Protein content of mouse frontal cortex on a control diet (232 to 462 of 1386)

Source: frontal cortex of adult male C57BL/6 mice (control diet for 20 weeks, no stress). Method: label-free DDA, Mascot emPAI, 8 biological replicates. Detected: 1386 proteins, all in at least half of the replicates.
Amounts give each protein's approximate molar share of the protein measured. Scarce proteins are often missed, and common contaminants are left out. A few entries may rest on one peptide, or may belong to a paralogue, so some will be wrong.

gene	abundance (ppm)	found in
Sucla2	1200	8/8
Oxct1	1200	8/8
Palm	1200	8/8
Otub1	1200	8/8
Bin1	1200	8/8
Hspa4	1100	8/8
Atp1b2	1100	8/8
Gpi	1100	8/8
Fscn1	1100	8/8
Septin7	1100	8/8
Cnrip1	1100	8/8
Dynll2	1100	8/8
Rab3c	1100	8/8
Vcp	1100	8/8
Cct2	1100	8/8
Scrn1	1100	8/8
Map1a	1100	8/8
Ppp2ca	1100	8/8
Dnm1l	1100	8/8
Ran	1100	8/8
Gnai2	1100	8/8
Tkt	1100	8/8
Pcmt1	1100	8/8
Vdac2	1100	8/8
Psma1	1100	8/8
Ndufa9	1100	8/8
Apoe	1100	8/8
Gda	1100	8/8
Hprt1	1100	8/8
Mapt	1000	8/8
Prkar2b	1000	8/8
Phb2	1000	8/8
Add1	1000	8/8
Acat1	1000	8/8
Anxa5	1000	8/8
Clta	1000	8/8
Ndufv2	1000	8/8
Atp6v1g2	1000	8/8
Cntn1	1000	8/8
Gstp1	1000	8/8
Slc25a12	1000	8/8
Gng7	1000	8/8
Nptn	1000	8/8
Gatd3	1000	8/8
Ndufs1	1000	8/8
Dld	1000	8/8
Arpc4	1000	8/8
Fabp3	1000	8/8
Dpysl3	1000	8/8
Gnaq	1000	8/8
Diras2	1000	8/8
Hspa9	990	8/8
Map2k1	990	8/8
Ndufs8	980	8/8
Arpp19	970	8/8
Idh3g	970	8/8
Ndufv1	960	8/8
Rab5c	960	8/8
Cyb5a	960	8/8
Fis1	960	8/8
Gls	960	8/8
Pfkm	960	8/8
Rps28	930	8/8
Rplp1	930	8/8
Prdx3	930	8/8
Nefl	930	8/8
Marcks	920	8/8
Ap2a2	920	8/8
Txn	920	8/8
Atp2a2	910	8/8
Timm10	910	8/8
Rps3	910	8/8
Pygb	900	8/8
Fkbp1a	900	8/8
Bsg	900	8/8
Gnb1	900	7/8
Rps27a	880	8/8
Atp5me	880	7/8
Ndufa3	880	8/8
Cox7a2	880	8/8
Cisd1	870	8/8
Hnrnpa1	870	8/8
Rab8b	870	8/8
Lasp1	870	8/8
Actr1a	870	8/8
Cox6a1	870	8/8
Ptma	860	8/8
Atp6v1f	860	8/8
Uba1	860	8/8
Gnb2	860	7/8
Ndrg2	860	8/8
Cap1	860	8/8
Mtco2	850	8/8
Anxa6	850	8/8
Sh3bgrl3	850	7/8
Mt1	850	8/8
Cyrib	840	8/8
Dlat	840	8/8
Impa1	840	8/8
Nrgn	840	8/8
Qdpr	840	8/8
Ap2a1	840	8/8
Srr	830	8/8
Crym	830	8/8
Cyc1	830	8/8
Mt2	830	8/8
Ddah1	820	8/8
Cotl1	820	8/8
Immt	820	8/8
Eef2	820	8/8
Napg	820	8/8
Ndufb4	820	8/8
Uqcrq	810	8/8
Snap91	810	8/8
Phb	810	8/8
Hspa2	810	8/8
Purb	810	8/8
Dynlrb1	810	7/8
Ppp3cb	800	8/8
Hnrnpa3	800	8/8
Aldh5a1	800	8/8
Syp	800	8/8
Rap1a	800	6/8
Glod4	800	8/8
Cfl2	800	8/8
Cadm2	790	8/8
Prkcb	790	8/8
Lgalsl	790	8/8
Rab3d	790	6/8
Rab5a	780	8/8
Rhoa	780	8/8
Slc17a7	780	8/8
Eif4a2	780	8/8
Pdxp	770	8/8
Vapb	770	8/8
Rab6a	770	6/8
Slc25a11	760	8/8
Ncdn	760	8/8
Actr1b	760	8/8
Vapa	760	8/8
Septin8	750	8/8
Dynll1	750	8/8
Septin3	750	8/8
Oxr1	750	8/8
Gng13	750	7/8
Arpc3	750	8/8
Pafah1b1	740	8/8
Gpd1	740	8/8
Gabarapl2	740	7/8
Tomm70	740	8/8
Hint1	740	8/8
Atp5mj	740	7/8
Atp6v1g1	730	8/8
Acyp2	720	8/8
Nrn1	720	8/8
Ncam1	720	8/8
Rab5b	720	8/8
Actn1	710	8/8
Slc25a3	710	8/8
Ogdh	710	8/8
Gng4	710	7/8
Myl6	700	7/8
Ppp1r7	700	8/8
Prkcg	700	8/8
Atp6v1h	700	8/8
Asrgl1	700	8/8
Rtn1	700	8/8
Atp5po	690	8/8
Cox5b	690	8/8
Psma2	690	8/8
Hsph1	690	8/8
Cox6b1	690	8/8
Glo1	680	8/8
Ap2m1	680	8/8
Cap2	680	8/8
Pfkp	680	8/8
Ndufs7	680	8/8
Canx	680	8/8
Etfb	680	8/8
Map1lc3a	670	6/8
Sh3gl1	670	8/8
Ube2l3	670	8/8
Cbr1	670	8/8
H2bc1	660	7/8
Rtn4	660	8/8
Cox7c	660	8/8
Pak1	660	8/8
Ndufa10	660	8/8
Bdh1	660	8/8
Pcsk1n	650	8/8
Rpl27a	650	8/8
Ap1b1	650	8/8
Atp5md	650	6/8
Nherf1	640	8/8
Cldn11	640	8/8
Tnr	640	8/8
Sfxn1	640	8/8
Arhgdia	640	8/8
Pcp4l1	640	8/8
Prkacb	640	8/8
Capzb	630	8/8
Cct3	630	8/8
Coro1a	630	8/8
Hspa12a	630	8/8
Ndufb6	630	8/8
Ndufs4	630	8/8
Usp5	630	8/8
Taldo1	630	8/8
Rplp0	630	8/8
Synj1	620	8/8
Slc3a2	620	8/8
Reep5	620	8/8
Arl8b	620	8/8
Pdxk	620	8/8
Ina	620	8/8
Prkar2a	620	8/8
Ube2v1	620	8/8
Epb41l1	620	8/8
Cadps	610	8/8
Dpysl5	610	8/8
Fabp5	610	8/8
Mapre3	610	8/8
Psmb5	600	8/8
Rhob	600	8/8
Gng12	600	8/8
Akr1a1	590	8/8
Scamp1	590	8/8
Akap5	590	8/8
Ndufa7	590	8/8
Dpysl4	580	8/8
Atp5f1d	580	8/8